# Chitinase (ZEAMMB73_Zm00001d036370) in Zea mays

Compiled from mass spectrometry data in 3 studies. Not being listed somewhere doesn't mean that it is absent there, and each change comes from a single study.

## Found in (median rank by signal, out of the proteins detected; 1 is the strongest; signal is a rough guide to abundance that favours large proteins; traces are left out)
leaf; no. 33 of 1700 (1 study)
leaf (Zea mays with Bipolaris maydis); no. 440 of 680 (1 study)
root; no. 1000 of 2200 (1 study)

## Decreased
water stress vs well-watered — leaves of drought-sensitive popcorn inbred line L61 (Zea mays var. everta) — 1.8× (n=3)